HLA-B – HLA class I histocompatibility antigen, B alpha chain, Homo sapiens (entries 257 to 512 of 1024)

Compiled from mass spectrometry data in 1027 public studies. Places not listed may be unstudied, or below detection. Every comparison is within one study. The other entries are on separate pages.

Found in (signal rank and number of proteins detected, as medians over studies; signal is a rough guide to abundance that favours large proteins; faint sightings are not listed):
colorectal tumor  rank 1100 of 4000 (5 studies, 670 to 1900)
HFFF2 cells  rank 1400 of 6700 (1 study)
1411H cells  rank 810 of 2100 (1 study)
sputum  rank 900 of 2600 (1 study)
pelvis  rank 1300 of 5400 (1 study)
prostate  rank 900 of 2500 (3 studies, 760 to 1600)
MDA-MB-468 cells  rank 1300 of 5000 (2 studies, 730 to 1800)
endometrium  rank 1100 of 4000 (1 study)
RCC4 cells  rank 1400 of 6300 (1 study)
HMEC-1 cells  rank 1000 of 3300 (1 study)
tumor  rank 1400 of 6200 (1 study)
PNT1A cells  rank 1300 of 5300 (1 study)
CuFi-5 cells  rank 1100 of 3700 (1 study)
ovarian carcinoma  rank 1200 of 4400 (1 study)
neutrophils  rank 980 of 2900 (5 studies, 550 to 1800)
right atrial appendage  rank 1100 of 3900 (1 study)
bronchoalveolar lavage fluid (Homo sapiens with Severe acute respiratory syndrome coronavirus 2)  rank 490 of 720 (1 study)
U251 cells  rank 1300 of 5400 (3 studies, 1200 to 4600)
esophageal epithelium  rank 910 of 2500 (1 study)
foreskin fibroblasts  rank 1300 of 5100 (2 studies, 1100 to 1500)
small airway  rank 940 of 2600 (1 study)
LOUCY cells  rank 1100 of 3600 (1 study)
ascending colon  rank 890 of 2300 (1 study)
ME-1 cells  rank 1500 of 5800 (1 study)
anus  rank 970 of 2600 (1 study)
mitral valve  rank 830 of 1900 (2 studies, 530 to 1100)
mammary gland  rank 590 of 950 (1 study)
internal thoracic artery endothelial cells  rank 1100 of 3000 (1 study)
MDA-MB-231 cells  rank 1300 of 4300 (30 studies, middle half 720 to 2000)
nasal mucosa  rank 1200 of 4000 (1 study)
blood neutrophils  rank 1200 of 4000 (7 studies, 160 to 1800)
placenta barrier model  rank 1600 of 7000 (1 study)
proximal tubular epithelial cells  rank 1600 of 6400 (1 study)
upper respiratory tract swabs (Homo sapiens with Severe acute respiratory syndrome coronavirus 2)  rank 680 of 1200 (1 study)
pericytes  rank 1600 of 6500 (1 study)
MRC-5 cells  rank 1200 of 3600 (2 studies, 510 to 1900)
HPAC cells  rank 980 of 2400 (1 study)
786-O cells  rank 930 of 2200 (1 study)
liver microtissues  rank 720 of 1300 (1 study)
QH cells  rank 1200 of 3500 (1 study)
lymph node  rank 900 of 2000 (1 study)
PSN1 cells  rank 1900 of 8900 (1 study)
NCI-H2030 cells  rank 1500 of 5600 (2 studies, 1200 to 1900)
ALL-SIL cells  rank 1200 of 3300 (1 study)
breast  rank 1300 of 3900 (4 studies, 760 to 3500)
THP-1 macrophages  rank 1400 of 4900 (7 studies, 210 to 1900)
CD4+CCR6+ T cells  rank 1400 of 5000 (1 study)
WPMY-1 cells  rank 1100 of 3100 (1 study)
left ventricle  rank 1600 of 6200 (3 studies, 1300 to 1800)
HAP1 cells  rank 1700 of 7100 (6 studies, 1000 to 2200)
OCI-AML3 cells  rank 1500 of 5100 (2 studies, 990 to 1900)
U2OS cells  rank 1500 of 5200 (14 studies, middle half 1000 to 2900)
RS4;11 cells  rank 1600 of 5800 (1 study)
dermal lymphatic endothelial cells  rank 1400 of 4600 (1 study)
soleus muscle  rank 1600 of 5800 (1 study)
Huh7 cells  rank 1700 of 6700 (6 studies, 300 to 5900)
exocrine pancreas parenchyma  rank 1600 of 5900 (1 study)
OV231 cells  rank 1800 of 7200 (1 study)
paraganglioma  rank 1200 of 3500 (1 study)
iPSC-derived astrocytes  rank 1700 of 6800 (3 studies, 1100 to 1700)
intestinal epithelial cell monolayers  rank 1600 of 5500 (1 study)
skeletal muscle  rank 1200 of 3000 (7 studies, 270 to 2800)
HT-29 cells  rank 1800 of 7500 (3 studies, 1500 to 2800)
liver  rank 1500 of 4800 (18 studies, middle half 1000 to 1700)
SK-MEL-2 cells  rank 1700 of 6600 (1 study)
vertebra  rank 1600 of 5700 (1 study)
ERα-CALUX cells  rank 1500 of 4700 (1 study)
kidney tubular epithelial cells  rank 2100 of 9200 (1 study)
colorectal cancer organoids  rank 1700 of 6400 (1 study)
MM6 cells  rank 1700 of 5900 (1 study)
cardiac fibroblasts  rank 1200 of 3200 (2 studies, 1100 to 1400)
bone marrow plasma cells  rank 1500 of 4900 (2 studies, 400 to 2700)
colon mucosa  rank 1300 of 3300 (3 studies, 820 to 2200)
olfactory bulb  rank 1300 of 3300 (1 study)
HCA2 fibroblasts  rank 980 of 2000 (1 study)
right atrium  rank 1600 of 5200 (2 studies, 1500 to 1700)
tear fluid and conjunctival cells  rank 730 of 1100 (1 study)
A-498 cells  rank 1600 of 5300 (2 studies, 550 to 2700)
liver endothelial cells  rank 2000 of 8400 (1 study)
hESC-derived organoids  rank 1900 of 7200 (1 study)
astrocytes (Homo sapiens with Human immunodeficiency virus 1 with Severe acute respiratory syndrome coronavirus 2)  rank 1700 of 5600 (1 study)
KG-1 cells  rank 1700 of 6000 (1 study)
blood outgrowth endothelial cells  rank 2000 of 8300 (1 study)
iPSC-derived microglia  rank 1600 of 4800 (4 studies, 860 to 4100)
SUIT-2.028 cells  rank 940 of 1700 (1 study)
nasal epithelium ALI culture (Homo sapiens with Severe acute respiratory syndrome coronavirus 2)  rank 1500 of 4300 (1 study)
carotid atherosclerotic plaque  rank 1200 of 3000 (2 studies, 810 to 1700)
Hs 578T cells  rank 1700 of 5800 (1 study)
surgical drain fluid  rank 930 of 1700 (1 study)
astrocytes (Homo sapiens with Severe acute respiratory syndrome coronavirus 2)  rank 1700 of 5600 (1 study)
aortic endothelial cells  rank 1800 of 6100 (2 studies, 920 to 2600)
thyroid  rank 1000 of 2000 (2 studies, 990 to 1100)
left ventricle myocardium  rank 1200 of 2700 (2 studies, 560 to 1800)
low-density neutrophils  rank 1300 of 3200 (1 study)
bile  rank 1000 of 2000 (2 studies, 820 to 1200)
low-grade serous ovarian carcinoma cell lines  rank 1700 of 5500 (1 study)
OVCAR-8 cells  rank 1500 of 4100 (2 studies, 360 to 2600)
KM12C cells  rank 1900 of 6800 (1 study)
drain fluid  rank 820 of 1200 (1 study)
AC16 cells (Homo sapiens with Severe acute respiratory syndrome coronavirus 2)  rank 1600 of 4400 (1 study)
pancreatic stellate cells  rank 1500 of 4200 (1 study)
pancreas  rank 1900 of 6200 (3 studies, 1100 to 2200)
placental villi  rank 1300 of 3200 (1 study)
diffuse intrinsic pontine glioma cells  rank 1400 of 3300 (1 study)
myospheres  rank 1200 of 2500 (1 study)
visceral adipose tissue  rank 1200 of 2400 (2 studies, 950 to 1400)
HFF-1 cells  rank 1600 of 4700 (4 studies, 1400 to 2000)
HPB-ALL cells  rank 1400 of 3200 (1 study)
placental villi (Homo sapiens with Zika virus)  rank 1400 of 3200 (1 study)
intestinal organoid monolayers (Homo sapiens with microbial community)  rank 1900 of 6300 (1 study)
HFF-1 cells (Homo sapiens with Monkeypox virus)  rank 1300 of 3000 (1 study)
iPSC-derived cardiomyocytes  rank 1900 of 6200 (3 studies, 1600 to 7700)
T47D cells  rank 1600 of 4200 (6 studies, 140 to 4100)
myocardium  rank 1300 of 2800 (1 study)
gastric cancer cell lines  rank 2100 of 7500 (1 study)
brainstem  rank 1500 of 4000 (1 study)
cardiac endothelial cells  rank 2200 of 8400 (1 study)
urine  rank 1200 of 2300 (3 studies, 1100 to 1400)
HCT116 cells  rank 1800 of 5300 (25 studies, middle half 1100 to 2100)
muscle-tendon tissue  rank 1300 of 3000 (1 study)
epithelial cells  rank 1300 of 2900 (1 study)
JHOC-5 cells  rank 1800 of 5100 (1 study)
mural thrombus  rank 1000 of 1700 (1 study)
left atrium  rank 1800 of 5300 (1 study)
MIA PaCa-2 cells  rank 1800 of 4900 (5 studies, 630 to 6000)
HPNE cells  rank 1800 of 4900 (1 study)
white matter  rank 1500 of 3600 (1 study)
MD55A3 cells  rank 2200 of 7700 (1 study)
NCH82 cells  rank 1300 of 2600 (1 study)
B-ALL cells  rank 1100 of 1800 (1 study)
MelJuso cells  rank 1500 of 3400 (1 study)
coronary artery smooth muscle cells  rank 1600 of 3800 (1 study)
myotubes  rank 1800 of 4800 (1 study)
kidney tubules  rank 1800 of 5000 (1 study)
BEAS-2B cells  rank 1100 of 1700 (2 studies, 530 to 1600)
HEK293 cells  rank 2200 of 7000 (19 studies, middle half 1300 to 3100)
KURAMOCHI cells  rank 1900 of 5100 (1 study)
pleura  rank 1900 of 5500 (1 study)
OVSAHO cells  rank 1800 of 5000 (1 study)
HaCaT cells  rank 1600 of 3900 (5 studies, 430 to 4100)
SW480 cells  rank 2100 of 6500 (7 studies, 800 to 5300)
N/TERT-1 keratinocytes  rank 2200 of 6900 (1 study)
RPE1 cells  rank 1800 of 4600 (3 studies, 1600 to 1900)
BPH1 cells  rank 1100 of 1600 (1 study)
U937 cells  rank 2000 of 5800 (5 studies, 1100 to 4800)
appendix  rank 1200 of 2000 (1 study)
brain  rank 2000 of 5700 (2 studies, 1400 to 2700)
lung microvascular endothelial cells  rank 1800 of 4600 (1 study)
brain microvascular endothelial cells  rank 1900 of 5100 (4 studies, 480 to 3000)
MNT-1 cells  rank 2100 of 5800 (2 studies, 1800 to 2300)
NB4 cells  rank 2100 of 6000 (1 study)
kidney cortex  rank 2100 of 6200 (1 study)
heart  rank 1800 of 4300 (2 studies, 1400 to 2200)
HUVEC  rank 2100 of 6000 (5 studies, 770 to 2900)
OV81.2 cells  rank 2300 of 7200 (1 study)
prostate cancer organoids  rank 2300 of 7100 (1 study)
HBLAK cells  rank 1400 of 2400 (1 study)
skull  rank 1800 of 4200 (2 studies, 1400 to 2200)
synovial fibroblasts  rank 1500 of 3200 (2 studies, 160 to 2900)
THP-1 cells (Homo sapiens with Semliki Forest virus)  rank 1900 of 4900 (1 study)
kidney endothelial cells  rank 2500 of 8500 (1 study)
22Rv1 cells  rank 2000 of 5100 (3 studies, 1400 to 2800)
JJN-3 cells  rank 2600 of 8400 (1 study)
pancreatic ductal adenocarcinoma xenograft (Homo sapiens with Mus musculus)  rank 1500 of 2800 (1 study)
valve interstitial cells  rank 2400 of 7600 (1 study)
brown adipocytes  rank 1600 of 3100 (1 study)
adrenal gland  rank 2300 of 6300 (3 studies, 1400 to 3500)
hTERT RPE-1 cells  rank 2500 of 7800 (2 studies, 700 to 4300)
trophectoderm-like cells  rank 2700 of 8600 (1 study)
Jurkat cells  rank 2100 of 5600 (11 studies, middle half 1800 to 3000)
SK-N-SH cells (Homo sapiens with Severe acute respiratory syndrome coronavirus 2)  rank 1900 of 4600 (1 study)
BeWo b30 cells  rank 1700 of 3400 (1 study)
CFPAC-1 cells  rank 1400 of 2300 (1 study)
HEK293T cells  rank 2300 of 6200 (21 studies, middle half 2100 to 3200)
adipose-derived stem cells  rank 1600 of 3100 (1 study)
ML-2 cells  rank 2200 of 5800 (1 study)
lung endothelial cells  rank 2700 of 8500 (1 study)
KM12SM cells  rank 2400 of 6700 (1 study)
MRC-5 cells (Homo sapiens with Simian adenovirus Y25 with Severe acute respiratory syndrome coronavirus 2)  rank 2200 of 5900 (1 study)
fibroblasts  rank 2400 of 7000 (4 studies, 1100 to 3700)
subcutaneous adipose tissue  rank 1400 of 2200 (3 studies, 860 to 1400)
A375 cells  rank 2300 of 6000 (11 studies, middle half 1700 to 2800)
right ventricle myocardium  rank 1500 of 2600 (1 study)
seminal vesicle  rank 1300 of 1800 (1 study)
kidney tubulointerstitium  rank 2500 of 6800 (1 study)
retina  rank 1400 of 2100 (1 study)
CCRF-CEM cells  rank 1800 of 3600 (1 study)
bone marrow mesenchymal progenitor cells  rank 1800 of 3500 (1 study)
iPSC-derived midbrain dopaminergic neurons  rank 2500 of 6800 (2 studies, 620 to 4300)
prostate cancer cells  rank 2800 of 8400 (2 studies, 2400 to 3200)
monocyte-derived mature dendritic cells (Homo sapiens with Human alphaherpesvirus 1)  rank 1900 of 3900 (1 study)
giant cell tumor of bone cells  rank 2600 of 7000 (1 study)
Caki-1 cells  rank 1800 of 3400 (1 study)
H1688 cells  rank 1400 of 2200 (1 study)
microglia  rank 2600 of 7200 (1 study)
iPSC-derived astrocytes (Homo sapiens with JC polyomavirus)  rank 2700 of 7600 (1 study)
OE33 cells  rank 2100 of 4600 (2 studies, 810 to 3400)
Caki-2 cells  rank 1800 of 3300 (1 study)
heart left ventricle  rank 2300 of 5500 (3 studies, 770 to 3000)
SUM159PT cells  rank 2400 of 5500 (3 studies, 800 to 3700)
SGBS preadipocytes  rank 1600 of 2600 (1 study)
RERF-LC-KJ cells  rank 1800 of 3300 (1 study)
myoblasts (Homo sapiens with Zika virus)  rank 1800 of 3300 (1 study)
DU145 cells  rank 2500 of 6200 (2 studies, 900 to 4200)
A549 cells  rank 2700 of 7300 (12 studies, middle half 1500 to 3800)
iPSC-derived dopaminergic neurons  rank 3000 of 8800 (1 study)
coronary artery endothelial cells  rank 1800 of 3100 (1 study)
MDA-MB-415 cells  rank 2000 of 4000 (1 study)
BT-549 cells  rank 2500 of 5900 (2 studies, 2000 to 3000)
143B cells  rank 2200 of 4500 (1 study)
GP2d cells  rank 2600 of 6200 (1 study)
dental plaque (microbial community with Homo sapiens)  rank 1600 of 2500 (1 study)
mesenchymal stem cells  rank 2700 of 6800 (3 studies, 1100 to 3300)
colon cancer cells  rank 2600 of 6100 (1 study)
retinal pigment epithelium  rank 2800 of 7100 (1 study)
ECRF24 cells  rank 1900 of 3300 (1 study)
nasal epithelium ALI culture  rank 2200 of 4300 (1 study)
NUGC-4 cells  rank 1600 of 2300 (1 study)
substantia nigra  rank 2400 of 5000 (2 studies, 2100 to 2600)
pancreatic islets  rank 2300 of 4700 (3 studies, 470 to 2600)
WI-38 cells  rank 1700 of 2500 (1 study)
myoblasts  rank 2000 of 3400 (1 study)
IMR-90 cells  rank 2900 of 7500 (1 study)
HFFF-TERT fibroblasts (Homo sapiens with Human betaherpesvirus 5)  rank 2800 of 7000 (2 studies, 2000 to 3600)
SW1710 cells  rank 1700 of 2500 (1 study)
BT-20 cells  rank 2100 of 4000 (1 study)
monocyte-derived mature dendritic cells (Homo sapiens with Human alphaherpesvirus 2)  rank 2100 of 3800 (1 study)
HPAF-II cells  rank 2000 of 3400 (2 studies, 1200 to 2800)
hippocampal graft (Homo sapiens with Mus musculus)  rank 3000 of 7600 (1 study)
cerebral cortex  rank 2700 of 6200 (2 studies, 1700 to 3700)
fibroblasts (Homo sapiens with Human betaherpesvirus 5)  rank 2900 of 6900 (1 study)
hepatic stellate cells  rank 2800 of 6400 (1 study)
SKOV3-IP1 cells  rank 2800 of 6300 (1 study)
dental pulp stem cells  rank 2300 of 4400 (1 study)
bone marrow mesenchymal stromal cells  rank 2400 of 4800 (2 studies, 1000 to 3900)
HMy2.C1R cells  rank 3100 of 7700 (1 study)
osteosarcoma cells  rank 3000 of 7100 (1 study)
placenta  rank 1800 of 2500 (1 study)
SK-N-BE(2) cells  rank 3100 of 7600 (1 study)
Huh7 xenograft tumor (Homo sapiens with Mus musculus)  rank 2300 of 4400 (1 study)
sperm  rank 2500 of 5000 (3 studies, 2100 to 4700)
HUVEC-CS cells  rank 2700 of 5900 (1 study)
liver sinusoidal endothelial cells  rank 2900 of 6800 (1 study)
293T cells  rank 2600 of 5400 (2 studies, 1200 to 4100)
OVCAR-3 cells  rank 3400 of 8700 (2 studies, 2600 to 4100)
medulloblastoma  rank 3300 of 8200 (1 study)
NCI-H1650 cells  rank 2100 of 3300 (1 study)
T-REx-293 cells  rank 3000 of 7100 (2 studies, 2500 to 3600)
medulloblastoma tumor  rank 3300 of 8300 (1 study)
GAMG cells  rank 3000 of 6600 (1 study)
Calu-3 cells  rank 3200 of 7400 (2 studies, 2500 to 3800)
HEL92.1.7 cells  rank 2800 of 5800 (1 study)
renal proximal tubular epithelial cells (Homo sapiens with BK polyomavirus)  rank 3200 of 7500 (1 study)
hippocampus  rank 2400 of 4200 (1 study)
renal proximal tubular epithelial cells  rank 3200 of 7500 (1 study)
HepG2 cells  rank 3000 of 6700 (7 studies, 1700 to 5300)